Title: PDZ domain-containing protein (CHLRE_01g031100v5), Chlamydomonas reinhardtii

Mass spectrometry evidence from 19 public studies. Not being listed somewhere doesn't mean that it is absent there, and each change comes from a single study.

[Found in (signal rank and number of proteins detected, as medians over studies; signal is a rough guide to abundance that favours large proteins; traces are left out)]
- cultured cells | rank 440 of 2300 (15 studies, middle half 260 to 530)

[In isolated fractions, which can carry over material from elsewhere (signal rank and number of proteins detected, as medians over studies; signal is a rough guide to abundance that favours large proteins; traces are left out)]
- thylakoids, BN-PAGE gel region | rank 22 of 820 (1 study)
- cilia | rank 110 of 1100 (1 study)
- cultured cells, thylakoids | rank 280 of 2200 (1 study)
- cultured cells, thylakoid membranes | rank 220 of 1300 (1 study)